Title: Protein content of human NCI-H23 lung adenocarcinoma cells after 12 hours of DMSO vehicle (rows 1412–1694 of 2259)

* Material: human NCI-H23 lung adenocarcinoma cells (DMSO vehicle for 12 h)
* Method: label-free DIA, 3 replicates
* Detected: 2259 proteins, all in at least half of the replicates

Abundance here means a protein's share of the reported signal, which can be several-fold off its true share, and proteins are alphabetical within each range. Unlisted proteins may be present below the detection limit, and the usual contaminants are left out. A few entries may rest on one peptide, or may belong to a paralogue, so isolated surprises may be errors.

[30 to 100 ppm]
* AARSD1 Alanyl-tRNA editing protein Aarsd1
* ABHD14B Putative protein-lysine deacylase ABHD14B
* ACADM Medium-chain specific acyl-CoA dehydrogenase, mitochondrial
* ACO2 Aconitate hydratase, mitochondrial
* ACOT9 Acyl-coenzyme A thioesterase 9, mitochondrial
* ACY1 Aminoacylase-1
* ACYP1 Acylphosphatase-1
* AK1 Adenylate kinase isoenzyme 1
* ALDH3A2 Aldehyde dehydrogenase family 3 member A2
* ANKHD1/ANKRD17 Ankyrin repeat and KH domain-containing protein 1
* ANXA11 Annexin A11
* AP1B1 AP-1 complex subunit beta-1
* AP2A1/AP2A2 AP-2 complex subunit alpha-1
* AP2M1 AP-2 complex subunit mu
* APOL2 Apolipoprotein L2
* ARHGDIA Rho GDP-dissociation inhibitor 1
* ARMC8 Armadillo repeat-containing protein 8
* ARPC1A Actin-related protein 2/3 complex subunit 1A
* ATL2 Atlastin-2
* ATP5F1E/ATP5F1EP2 ATP synthase F(1) complex subunit epsilon, mitochondrial
* ATP5ME ATP synthase F(0) complex subunit e, mitochondrial
* ATP5MF ATP synthase F(0) complex subunit f, mitochondrial
* ATXN10 Ataxin-10
* BAIAP2L1 BAR/IMD domain-containing adapter protein 2-like 1
* BUD31 Protein BUD31 homolog
* C12orf57 Protein C10
* CAB39 Calcium-binding protein 39
* CASP6 Caspase-6
* CCDC9 Coiled-coil domain-containing protein 9
* CCNB1 G2/mitotic-specific cyclin-B1
* CD44 CD44 antigen
* CDCA8 Borealin
* CDK11A/CDK11B Cyclin-dependent kinase 11A
* CDK7 Cyclin-dependent kinase 7
* CEBPB CCAAT/enhancer-binding protein beta
* CFL2 Cofilin-2
* CHLSN Protein cholesin
* CHMP1B Charged multivesicular body protein 1b
* CHMP5 Charged multivesicular body protein 5
* CHP1 Calcineurin B homologous protein 1
* CIAO1 Probable cytosolic iron-sulfur protein assembly protein CIAO1
* CKAP5 Cytoskeleton-associated protein 5
* CLCC1 Chloride channel CLIC-like protein 1
* CLPX ATP-dependent clpX-like chaperone, mitochondrial
* CMAS N-acylneuraminate cytidylyltransferase
* COMMD2 COMM domain-containing protein 2
* COPS5 COP9 signalosome complex subunit 5
* COX7A2 Cytochrome c oxidase subunit 7A2, mitochondrial
* CPSF1 Cleavage and polyadenylation specificity factor subunit 1
* CPSF3 Cleavage and polyadenylation specificity factor subunit 3
* CRK Adapter molecule crk
* CRKL Crk-like protein
* CRNKL1 Crooked neck-like protein 1
* CSNK1A1/CSNK1A1L Casein kinase I isoform alpha
* CSNK2A1/CSNK2A3 Casein kinase II subunit alpha
* CSNK2B Casein kinase II subunit beta
* CTDP1 RNA polymerase II subunit A C-terminal domain phosphatase
* CTNNBL1 Beta-catenin-like protein 1
* CTR9 RNA polymerase-associated protein CTR9 homolog
* CTSB Cathepsin B
* CUL4A/CUL4B Cullin-4A
* DBN1 Drebrin
* DBNL Drebrin-like protein
* DCAF13 DDB1- and CUL4-associated factor 13
* DCTN1 Dynactin subunit 1
* DCTN3 Dynactin subunit 3
* DCUN1D5/DCUN1D4 DCN1-like protein 5
* DHPS Deoxyhypusine synthase
* DHX37 Probable ATP-dependent RNA helicase DHX37
* DIAPH1 Protein diaphanous homolog 1
* DLGAP5 Disks large-associated protein 5
* DNTTIP2 Deoxynucleotidyltransferase terminal-interacting protein 2
* DPM1 Dolichol-phosphate mannosyltransferase subunit 1
* DTD1 D-aminoacyl-tRNA deacylase 1
* DYNC1LI1 Cytoplasmic dynein 1 light intermediate chain 1
* ECHDC1 Ethylmalonyl-CoA decarboxylase
* EGFR Epidermal growth factor receptor
* EHD1/EHD3 EH domain-containing protein 1
* EIF2B1 Translation initiation factor eIF2B subunit alpha
* EIF4E Eukaryotic translation initiation factor 4E
* ERRFI1 ERBB receptor feedback inhibitor 1
* ESYT2 Extended synaptotagmin-2
* EXOC1 Exocyst complex component 1
* EXOSC7 Exosome complex component RRP42
* FAF1 FAS-associated factor 1
* FAM3C Protein FAM3C
* FAM98A Protein FAM98A
* FBXO2 F-box only protein 2
* FH Fumarate hydratase, mitochondrial
* FIP1L1 Pre-mRNA 3'-end-processing factor FIP1
* FIS1 Mitochondrial fission 1 protein
* FLOT1 Flotillin-1
* FLYWCH2 FLYWCH family member 2
* FNTA Protein farnesyltransferase/geranylgeranyltransferase type-1 subunit alpha
* GABARAPL2/GABARAP/GABARAPL1 Gamma-aminobutyric acid receptor-associated protein-like 2
* GLUD2/GLUD1 Glutamate dehydrogenase 2, mitochondrial
* GMPPA Mannose-1-phosphate guanylyltransferase regulatory subunit alpha
* GNA11 Guanine nucleotide-binding protein subunit alpha-11
* GNL2 Nucleolar GTP-binding protein 2
* GNPDA1/GNPDA2 Glucosamine-6-phosphate deaminase 1
* GNPNAT1 Glucosamine 6-phosphate N-acetyltransferase
* GPRC5A Retinoic acid-induced protein 3
* GSK3A Glycogen synthase kinase-3 alpha
* GTF2A1 Transcription initiation factor IIA subunit 1
* GTF2F1 General transcription factor IIF subunit 1
* GTF2I General transcription factor II-I
* H1-10 Histone H1.10
* HADH Hydroxyacyl-coenzyme A dehydrogenase, mitochondrial
* HDAC1 Histone deacetylase 1
* HEXIM1 Protein HEXIM1
* HLA-B/HLA-E HLA class I histocompatibility antigen, B alpha chain
* HM13 Signal peptide peptidase
* HMGB2 High mobility group protein B2
* HNRNPCL3/HNRNPCL1/HNRNPCL4 Heterogeneous nuclear ribonucleoprotein C-like 3
* HNRNPLL Heterogeneous nuclear ribonucleoprotein L-like
* HSPBP1 Hsp70-binding protein 1
* IDH3A Isocitrate dehydrogenase [NAD] subunit alpha, mitochondrial
* IPO9 Importin-9
* JPT2 Jupiter microtubule associated homolog 2
* JUP/CTNNB1 Junction plakoglobin
* KIF2A Kinesin-like protein KIF2A
* KLC4/KLC2/KLC1 Kinesin light chain 4
* LARP4B La-related protein 4B
* LEMD2 LEM domain-containing protein 2
* LGALS3 Galectin-3
* LIN7C Protein lin-7 homolog C
* LONP1 Lon protease homolog, mitochondrial
* LRWD1 Leucine-rich repeat and WD repeat-containing protein 1
* LZIC Protein LZIC
* MAD1L1 Mitotic spindle assembly checkpoint protein MAD1
* MARCKS Myristoylated alanine-rich C-kinase substrate
* MBNL2/MBNL1 Muscleblind-like protein 2
* MDC1 Mediator of DNA damage checkpoint protein 1
* MEPCE 7SK snRNA methylphosphate capping enzyme
* MMS19 MMS19 nucleotide excision repair protein homolog
* MRGBP MRG/MORF4L-binding protein
* MRM3 rRNA methyltransferase 3, mitochondrial
* MRPL17 Large ribosomal subunit protein bL17m
* MRPL19 Large ribosomal subunit protein bL19m
* MRPL2 Large ribosomal subunit protein uL2m
* MRPL39 Large ribosomal subunit protein mL39
* MRPL43 Large ribosomal subunit protein mL43
* MRPL58 Large ribosomal subunit protein mL62
* MRPS27 Small ribosomal subunit protein mS27
* MTAP S-methyl-5'-thioadenosine phosphorylase
* MTDH Protein LYRIC
* MYADM Myeloid-associated differentiation marker
* NAA30 N-alpha-acetyltransferase 30
* NACC1 Nucleus accumbens-associated protein 1
* NADK2 NAD kinase 2, mitochondrial
* NAE1 NEDD8-activating enzyme E1 regulatory subunit
* NAGK N-acetyl-D-glucosamine kinase
* NAPA Alpha-soluble NSF attachment protein
* NCAPG Condensin complex subunit 3
* NCEH1 Neutral cholesterol ester hydrolase 1
* NDRG1 Protein NDRG1
* NDRG3 Protein NDRG3
* NDUFA5 NADH dehydrogenase [ubiquinone] 1 alpha subcomplex subunit 5
* NDUFB10 NADH dehydrogenase [ubiquinone] 1 beta subcomplex subunit 10
* NFS1 Cysteine desulfurase
* NIF3L1 NIF3-like protein 1
* NIFK MKI67 FHA domain-interacting nucleolar phosphoprotein
* NIPSNAP2 Protein NipSnap homolog 2
* NOL10 Nucleolar protein 10
* NOL11 Nucleolar protein 11
* NOL7 U3 small nucleolar RNA-associated protein NOL7
* NOP14 Nucleolar protein 14
* NRAS GTPase NRas
* NUP58 Nucleoporin p58/p45
* OGDH 2-oxoglutarate dehydrogenase complex component E1
* P3H1 Prolyl 3-hydroxylase 1
* PAK1IP1 p21-activated protein kinase-interacting protein 1
* PCYT1B/PCYT1A Choline-phosphate cytidylyltransferase B
* PDCD2L Programmed cell death protein 2-like
* PGM3 Phosphoacetylglucosamine mutase
* PGRMC2 Membrane-associated progesterone receptor component 2
* PHF23 PHD finger protein 23
* PHPT1 14 kDa phosphohistidine phosphatase
* PIN4 Peptidyl-prolyl cis-trans isomerase NIMA-interacting 4
* PITRM1 Presequence protease, mitochondrial
* PLPBP Pyridoxal phosphate homeostasis protein
* PLRG1 Pleiotropic regulator 1
* POGZ Pogo transposable element with ZNF domain
* POLR1G DNA-directed RNA polymerase I subunit RPA34
* POLR2C DNA-directed RNA polymerase II subunit RPB3
* POLR2K DNA-directed RNA polymerases I, II, and III subunit RPABC4
* PPCS Phosphopantothenate--cysteine ligase
* PPIG Peptidyl-prolyl cis-trans isomerase G
* PPIL4 Peptidyl-prolyl cis-trans isomerase-like 4
* PPM1F Protein phosphatase 1F
* PPP2R2A Serine/threonine-protein phosphatase 2A 55 kDa regulatory subunit B alpha isoform
* PPP2R5C/PPP2R5D Serine/threonine-protein phosphatase 2A 56 kDa regulatory subunit gamma isoform
* PPP4C Serine/threonine-protein phosphatase 4 catalytic subunit
* PPP4R1 Serine/threonine-protein phosphatase 4 regulatory subunit 1
* PPP4R3A Serine/threonine-protein phosphatase 4 regulatory subunit 3A
* PRRC2C Protein PRRC2C
* PSMD10 26S proteasome non-ATPase regulatory subunit 10
* PSMG1 Proteasome assembly chaperone 1
* PTPN1 Tyrosine-protein phosphatase non-receptor type 1
* PURB Transcriptional regulator protein Pur-beta
* PWP1 Periodic tryptophan protein 1 homolog
* PXN Paxillin
* RAB15 Ras-related protein Rab-15
* RAB3GAP2 Rab3 GTPase-activating protein non-catalytic subunit
* RACGAP1 Rac GTPase-activating protein 1
* RBM27 RNA-binding protein 27
* RBM28 RNA-binding protein 28
* RBM42 RNA-binding protein 42
* RDX Radixin
* REEP6 Receptor expression-enhancing protein 6
* RFT1 Man(5)GlcNAc(2)-PP-dolichol translocation protein RFT1
* RHEB GTP-binding protein Rheb
* RPL38 Large ribosomal subunit protein eL38
* RPN2 Dolichyl-diphosphooligosaccharide--protein glycosyltransferase subunit 2
* RRAS/RRAS2 Ras-related protein R-Ras
* RRP15 RRP15-like protein
* SACM1L Phosphatidylinositol-3-phosphatase SAC1
* SDCBP Syntenin-1
* SDHA Succinate dehydrogenase [ubiquinone] flavoprotein subunit, mitochondrial
* SEC11A Signal peptidase complex catalytic subunit SEC11A
* SEC23IP SEC23-interacting protein
* SEC24C Protein transport protein Sec24C
* SEPTIN10 Septin-10
* SF3B4 Splicing factor 3B subunit 4
* SHTN1 Shootin-1
* SIPA1 Signal-induced proliferation-associated protein 1
* SKIC8 Superkiller complex protein 8
* SLC16A1 Monocarboxylate transporter 1
* SMARCA1/SMARCA5 SWI/SNF-related matrix-associated actin-dependent regulator of chromatin subfamily A member 1
* SMARCC2/SMARCC1 SWI/SNF complex subunit SMARCC2
* SMS Spermine synthase
* SNAPIN SNARE-associated protein Snapin
* SNW1 SNW domain-containing protein 1
* SNX2 Sorting nexin-2
* SPAG9/MAPK8IP3 C-Jun-amino-terminal kinase-interacting protein 4
* SPATS2L SPATS2-like protein
* SRP54 Signal recognition particle subunit SRP54
* SRPRA Signal recognition particle receptor subunit alpha
* SRRM1 Serine/arginine repetitive matrix protein 1
* SSR3 Translocon-associated protein subunit gamma
* SSR4 Translocon-associated protein subunit delta
* STAM/STAM2 Signal transducing adapter molecule 1
* STEAP3 Metalloreductase STEAP3
* STK25/STK24/STK26 Serine/threonine-protein kinase 25
* STRN3 Striatin-3
* STT3A Dolichyl-diphosphooligosaccharide--protein glycosyltransferase subunit STT3A
* SURF4 Surfeit locus protein 4
* SWAP70 Switch-associated protein 70
* SYMPK Symplekin
* SYNGR2 Synaptogyrin-2
* TAP2 Antigen peptide transporter 2
* TCEA1/TCEA2 Transcription elongation factor A protein 1
* TFAM Transcription factor A, mitochondrial
* TFAP2A/TFAP2C/TFAP2B/… Transcription factor AP-2-alpha
* TFCP2 Alpha-globin transcription factor CP2
* THOC6 THO complex subunit 6
* TIMM10 Mitochondrial import inner membrane translocase subunit Tim10
* TIMM9 Mitochondrial import inner membrane translocase subunit Tim9
* TIPRL TIP41-like protein
* TMOD3 Tropomodulin-3
* TOR1AIP1 Torsin-1A-interacting protein 1
* TPX2 Targeting protein for Xklp2
* TRIP13 Pachytene checkpoint protein 2 homolog
* TRMT10C tRNA methyltransferase 10 homolog C
* TRMT6 tRNA (adenine(58)-N(1))-methyltransferase non-catalytic subunit TRM6
* TXLNA Alpha-taxilin
* UNC45A Protein unc-45 homolog A
* UQCRC2 Cytochrome b-c1 complex subunit 2, mitochondrial
* UROD Uroporphyrinogen decarboxylase
* USO1 General vesicular transport factor p115
* USP7 Ubiquitin carboxyl-terminal hydrolase 7
* UTP4 U3 small nucleolar RNA-associated protein 4 homolog
* VAMP7 Vesicle-associated membrane protein 7
* VBP1 Prefoldin subunit 3
* WDHD1 WD repeat and HMG-box DNA-binding protein 1
* WDR5 WD repeat-containing protein 5
* WDR75 WD repeat-containing protein 75
* WDR82 WD repeat-containing protein 82
* XPO7 Exportin-7
* YARS2 Tyrosine--tRNA ligase, mitochondrial
* YBX3 Y-box-binding protein 3
* ZC3H11B/ZC3H11A Zinc finger CCCH domain-containing protein 11B
* ZNF706 Zinc finger protein 706